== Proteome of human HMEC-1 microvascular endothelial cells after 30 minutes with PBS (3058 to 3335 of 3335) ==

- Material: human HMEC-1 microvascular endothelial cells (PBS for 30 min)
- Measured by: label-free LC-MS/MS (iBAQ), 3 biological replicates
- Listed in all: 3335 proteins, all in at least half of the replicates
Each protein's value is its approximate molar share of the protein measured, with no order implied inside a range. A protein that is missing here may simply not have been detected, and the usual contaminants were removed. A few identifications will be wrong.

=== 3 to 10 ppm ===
symbol	description
AASS	Alpha-aminoadipic semialdehyde synthase, mitochondrial
ANKRD17	Ankyrin repeat domain-containing protein 17
ARAP1	Arf-GAP with Rho-GAP domain, ANK repeat and PH domain-containing protein 1
BDH2	Dehydrogenase/reductase SDR family member 6
BUB1B	Mitotic checkpoint serine/threonine-protein kinase BUB1 beta
CEBPZ	CCAAT/enhancer-binding protein zeta
CLASP2	CLIP-associating protein 2
CNTNAP1	Contactin-associated protein 1
CYB5R1	NADH-cytochrome b5 reductase 1
DDX24	ATP-dependent RNA helicase DDX24
DDX52	Probable ATP-dependent RNA helicase DDX52
DNAL1	Dynein axonemal light chain 1
DNMBP	Dynamin-binding protein
EXOC5	Exocyst complex component 5
F11R	Junctional adhesion molecule A
FAM91A1	Protein FAM91A1
GNE	Bifunctional UDP-N-acetylglucosamine 2-epimerase/N-acetylmannosamine kinase
IFIT5	Interferon-induced protein with tetratricopeptide repeats 5
IFT27	Intraflagellar transport protein 27 homolog
INTS14	Integrator complex subunit 14
KRR1	KRR1 small subunit processome component homolog
LMAN2L	VIP36-like protein
MKI67	Proliferation marker protein Ki-67
NANP	N-acylneuraminate-9-phosphatase
NOL11	Nucleolar protein 11
NSA2	Ribosome biogenesis protein NSA2 homolog
PHLDB2	Pleckstrin homology-like domain family B member 2
POLR3C	DNA-directed RNA polymerase III subunit RPC3
PUS1	Pseudouridylate synthase 1 homolog
RB1	Retinoblastoma-associated protein
RBM26	RNA-binding protein 26
RBM28	RNA-binding protein 28
RPRD1A	Regulation of nuclear pre-mRNA domain-containing protein 1A
SAMM50	Sorting and assembly machinery component 50 homolog
SKA3	Spindle and kinetochore-associated protein 3
SLC25A13	Electrogenic aspartate/glutamate antiporter SLC25A13, mitochondrial
TAP1	Antigen peptide transporter 1
TRMT1	tRNA (guanine(26)-N(2))-dimethyltransferase
TUBGCP2	Gamma-tubulin complex component 2
UTP15	U3 small nucleolar RNA-associated protein 15 homolog
VKORC1L1	Vitamin K epoxide reductase complex subunit 1-like protein 1
VPS18	Vacuolar protein sorting-associated protein 18 homolog
VPS45	Vacuolar protein sorting-associated protein 45
VPS51	Vacuolar protein sorting-associated protein 51 homolog
VPS53	Vacuolar protein sorting-associated protein 53 homolog
WDR36	WD repeat-containing protein 36
YTHDC1	YTH domain-containing protein 1

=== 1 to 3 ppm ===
symbol	protein_name
AARS2	Alanine--tRNA ligase, mitochondrial
ACAP2	Arf-GAP with coiled-coil, ANK repeat and PH domain-containing protein 2
ACSF3	Malonate--CoA ligase ACSF3, mitochondrial
ACSL1	Long-chain-fatty-acid--CoA ligase 1
AFG2B	ATPase family gene 2 protein homolog B
AFG3L2	Mitochondrial inner membrane m-AAA protease component AFG3L2
AGL	Glycogen debranching enzyme
AGO2	Protein argonaute-2
AIFM2	Ferroptosis suppressor protein 1
AKAP9	A-kinase anchor protein 9
ANK3	Ankyrin-3
ANO6	Anoctamin-6
ARHGEF10	Rho guanine nucleotide exchange factor 10
ASCC2	Activating signal cointegrator 1 complex subunit 2
ATAD2	ATPase family AAA domain-containing protein 2
ATG7	Ubiquitin-like modifier-activating enzyme ATG7
ATPAF2	ATP synthase mitochondrial F1 complex assembly factor 2
B4GALT1	Beta-1,4-galactosyltransferase 1
BAG5	BAG family molecular chaperone regulator 5
BCKDHA	2-oxoisovalerate dehydrogenase subunit alpha, mitochondrial
BCS1L	Mitochondrial chaperone BCS1
BLM	RecQ-like DNA helicase BLM
BMP2K	BMP-2-inducible protein kinase
BRAT1	Integrator complex assembly factor BRAT1
C17orf75	Protein Njmu-R1
CAMSAP2	Calmodulin-regulated spectrin-associated protein 2
CCNY	Cyclin-Y
CDC23	Cell division cycle protein 23 homolog
CDC27	Cell division cycle protein 27 homolog
CHD1	Chromodomain-helicase-DNA-binding protein 1
CHD4	Chromodomain-helicase-DNA-binding protein 4
CHMP7	Charged multivesicular body protein 7
CHUK	Inhibitor of nuclear factor kappa-B kinase subunit alpha
CIT	Citron Rho-interacting kinase
CLCC1	Chloride channel CLIC-like protein 1
COG1	Conserved oligomeric Golgi complex subunit 1
COG2	Conserved oligomeric Golgi complex subunit 2
COG4	Conserved oligomeric Golgi complex subunit 4
COG5	Conserved oligomeric Golgi complex subunit 5
COL18A1	Collagen alpha-1(XVIII) chain
CPSF2	Cleavage and polyadenylation specificity factor subunit 2
CWC22	Pre-mRNA-splicing factor CWC22 homolog
DCAF13	DDB1- and CUL4-associated factor 13
DDX50	ATP-dependent RNA helicase DDX50
DNAAF5	Dynein axonemal assembly factor 5
DNAJB12	DnaJ homolog subfamily B member 12
DNM3	Dynamin-3
DOP1B	Protein DOP1B
DPCD	Protein DPCD
ERBIN	Erbin
ERI1	3'-5' exoribonuclease 1
EXOC1	Exocyst complex component 1
EXOC2	Exocyst complex component 2
EXOC6B	Exocyst complex component 6B
FAH	Fumarylacetoacetase
FARP1	FERM, ARHGEF and pleckstrin domain-containing protein 1
FLAD1	FAD synthase
FMNL3/FMNL2	Formin-like protein 3
FRYL	Protein furry homolog-like
FSD1	Fibronectin type III and SPRY domain-containing protein 1
GALNT7	N-acetylgalactosaminyltransferase 7
GIT2	ARF GTPase-activating protein GIT2
GNPAT	Dihydroxyacetone phosphate acyltransferase
GTF2E2	Transcription initiation factor IIE subunit beta
H6PD	GDH/6PGL endoplasmic bifunctional protein
HEATR6	HEAT repeat-containing protein 6
HTATSF1	17S U2 SnRNP complex component HTATSF1
IBA57	Iron-sulfur cluster assembly factor IBA57, mitochondrial
IMP3	U3 small nucleolar ribonucleoprotein protein IMP3
IQGAP3	Ras GTPase-activating-like protein IQGAP3
IRF2BPL	Probable E3 ubiquitin-protein ligase IRF2BPL
ITGB5	Integrin beta-5
JCAD	Junctional cadherin 5-associated protein
KIDINS220	Kinase D-interacting substrate of 220 kDa
KNTC1	Kinetochore-associated protein 1
LAMA4	Laminin subunit alpha-4
LRSAM1	E3 ubiquitin-protein ligase LRSAM1
MAEA	E3 ubiquitin-protein transferase MAEA
MALT1	Mucosa-associated lymphoid tissue lymphoma translocation protein 1
MAPK9/MAPK10	Mitogen-activated protein kinase 9
MET	Hepatocyte growth factor receptor
METTL13	eEF1A lysine and N-terminal methyltransferase
MICAL1	[F-actin]-monooxygenase MICAL1
MICAL2	[F-actin]-monooxygenase MICAL2
MON2	Protein MON2 homolog
MRPL47	Large ribosomal subunit protein uL29m
MRPS5	Small ribosomal subunit protein uS5m
MTMR12	Myotubularin-related protein 12
MTMR14	Phosphatidylinositol-3,5-bisphosphate 3-phosphatase MTMR14
MTR	Methionine synthase
MYLK	Myosin light chain kinase, smooth muscle
MYO9B	Unconventional myosin-IXb
NAV1	Neuron navigator 1
NCOR1	Nuclear receptor corepressor 1
NDE1/NDEL1	Nuclear distribution protein nudE homolog 1
NID1	Nidogen-1
NOP9	Nucleolar protein 9
PALS1	Protein PALS1
PDCD11	Protein RRP5 homolog
PDS5B	Sister chromatid cohesion protein PDS5 homolog B
PECAM1	Platelet endothelial cell adhesion molecule
PGAM5	Serine/threonine-protein phosphatase PGAM5, mitochondrial
PGM2L1	Glucose 1,6-bisphosphate synthase
PI4KA	Phosphatidylinositol 4-kinase alpha
POLR2A	DNA-directed RNA polymerase II subunit RPB1
PSME4	Proteasome activator complex subunit 4
PTX3	Pentraxin-related protein PTX3
PUM3	Pumilio homolog 3
PWP2	Periodic tryptophan protein 2 homolog
RANBP6	Ran-binding protein 6
RARS2	Probable arginine--tRNA ligase, mitochondrial
RBM12B	RNA-binding protein 12B
RNF214	RING finger protein 214
RNF40	E3 ubiquitin-protein ligase BRE1B
RPP40	Ribonuclease P protein subunit p40
RRM2B	Ribonucleoside-diphosphate reductase subunit M2 B
RRP1B	Ribosomal RNA processing protein 1 homolog B
SAFB	Scaffold attachment factor B1
SAMD4B	Protein Smaug homolog 2
SELENOO	Protein adenylyltransferase SelO, mitochondrial
SH3PXD2B	SH3 and PX domain-containing protein 2B
SHOC2	Leucine-rich repeat protein SHOC-2
SIPA1	Signal-induced proliferation-associated protein 1
SKIC2	Superkiller complex protein 2
SLC4A7	Sodium bicarbonate cotransporter 3
SMARCAD1	SWI/SNF-related matrix-associated actin-dependent regulator of chromatin subfamily A containing DEAD/H box 1
SMARCC1	SWI/SNF complex subunit SMARCC1
SON	Protein SON
SPAG5	Sperm-associated antigen 5
SRGAP2/SRGAP2B	SLIT-ROBO Rho GTPase-activating protein 2
STXBP2	Syntaxin-binding protein 2
SVIL	Supervillin
SYMPK	Symplekin
TELO2	Telomere length regulation protein TEL2 homolog
TEX10	Testis-expressed protein 10
THOC6	THO complex subunit 6
TLN2	Talin-2
TMF1	TATA element modulatory factor
TNPO2	Transportin-2
TRIM26	Tripartite motif-containing protein 26
TRIP11	Thyroid receptor-interacting protein 11
TRIP12	E3 ubiquitin-protein ligase TRIP12
TRMT1L	tRNA (guanine(27)-N(2))-dimethyltransferase
TUBGCP3	Gamma-tubulin complex component 3
UBAP1	Ubiquitin-associated protein 1
UBE3C	Ubiquitin-protein ligase E3C
USP13	Ubiquitin carboxyl-terminal hydrolase 13
USP24	Ubiquitin carboxyl-terminal hydrolase 24
USP4	Ubiquitin carboxyl-terminal hydrolase 4
USP47	Ubiquitin carboxyl-terminal hydrolase 47
UTP14A	U3 small nucleolar RNA-associated protein 14 homolog A
UTP3	Something about silencing protein 10
VPS11	Vacuolar protein sorting-associated protein 11 homolog
VWA8	von Willebrand factor A domain-containing protein 8
WASHC2C	WASH complex subunit 2C
WDR11	WD repeat-containing protein 11
WDR3	WD repeat-containing protein 3
WDR75	WD repeat-containing protein 75
WLS	Protein wntless homolog
YTHDC2	3'-5' RNA helicase YTHDC2
ZFYVE16	Zinc finger FYVE domain-containing protein 16
ZWILCH	Protein zwilch homolog

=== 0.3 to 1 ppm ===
gene	description
AATF	Protein AATF
AGRN	Agrin
ARMC9	LisH domain-containing protein ARMC9
CSTF3	Cleavage stimulation factor subunit 3
DHX8	ATP-dependent RNA helicase DHX8
DNTTIP2	Deoxynucleotidyltransferase terminal-interacting protein 2
DOCK10	Dedicator of cytokinesis protein 10
DTX3L	E3 ubiquitin-protein ligase DTX3L
EFR3A	Protein EFR3 homolog A
EPG5	Ectopic P granules protein 5 homolog
EPM2AIP1	EPM2A-interacting protein 1
GAK	Cyclin-G-associated kinase
GEMIN4	Gem-associated protein 4
HAUS6	HAUS augmin-like complex subunit 6
HEATR1	HEAT repeat-containing protein 1
HIP1R	Huntingtin-interacting protein 1-related protein
HTT	Huntingtin
ITPR2	Inositol 1,4,5-trisphosphate-gated calcium channel ITPR2
ITPR3	Inositol 1,4,5-trisphosphate-gated calcium channel ITPR3
JAK1	Tyrosine-protein kinase JAK1
KIF13B	Kinesin-like protein KIF13B
LRBA	Lipopolysaccharide-responsive and beige-like anchor protein
LRP1	Prolow-density lipoprotein receptor-related protein 1
LTN1	E3 ubiquitin-protein ligase listerin
MED24	Mediator of RNA polymerase II transcription subunit 24
MIA3	Transport and Golgi organization protein 1 homolog
NCAPG2	Condensin-2 complex subunit G2
NISCH	Nischarin
NOL6	Nucleolar protein 6
NSUN5	28S rRNA (cytosine-C(5))-methyltransferase
PARP14	Protein mono-ADP-ribosyltransferase PARP14
PEDS1	Plasmanylethanolamine desaturase 1
PIK3R4	Phosphoinositide 3-kinase regulatory subunit 4
PLEKHF1	Pleckstrin homology domain-containing family F member 1
POLR1A	DNA-directed RNA polymerase I subunit RPA1
POLR1B	DNA-directed RNA polymerase I subunit RPA2
POLR3A	DNA-directed RNA polymerase III subunit RPC1
PPP1R10	Serine/threonine-protein phosphatase 1 regulatory subunit 10
PRKCD	Protein kinase C delta type
PTPRE	Receptor-type tyrosine-protein phosphatase epsilon
PXK	PX domain-containing protein kinase-like protein
RELCH	RAB11-binding protein RELCH
RNF213	E3 ubiquitin-protein ligase RNF213
SUGP2	SURP and G-patch domain-containing protein 2
SYNE1	Nesprin-1
THOC2	THO complex subunit 2
TOP2A	DNA topoisomerase 2-alpha
TPX2	Targeting protein for Xklp2
TRIM56	E3 ubiquitin-protein ligase TRIM56
TTI1	TELO2-interacting protein 1 homolog
TTN	Titin
UAP1L1	UDP-N-acetylhexosamine pyrophosphorylase-like protein 1
UBR5	E3 ubiquitin-protein ligase UBR5
USP11	Ubiquitin carboxyl-terminal hydrolase 11
UTP4	U3 small nucleolar RNA-associated protein 4 homolog
VIRMA	Protein virilizer homolog
VPS13C	Intermembrane lipid transfer protein VPS13C
XRN1	5'-3' exoribonuclease 1
ZC3H13	Zinc finger CCCH domain-containing protein 13

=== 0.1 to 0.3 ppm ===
gene_name	protein
BIRC6	Dual E2 ubiquitin-conjugating enzyme/E3 ubiquitin-protein ligase BIRC6
CPSF1	Cleavage and polyadenylation specificity factor subunit 1
KIAA2013	Uncharacterized protein KIAA2013
NCAPD3	Condensin-2 complex subunit D3
NF1	Neurofibromin
POLE	DNA polymerase epsilon catalytic subunit A
SAMD9	Sterile alpha motif domain-containing protein 9
ZNF638	Zinc finger protein 638

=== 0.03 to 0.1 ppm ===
gene	name
SMC1A	Structural maintenance of chromosomes protein 1A

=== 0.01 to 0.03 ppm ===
gene	protein_name
MDN1	Midasin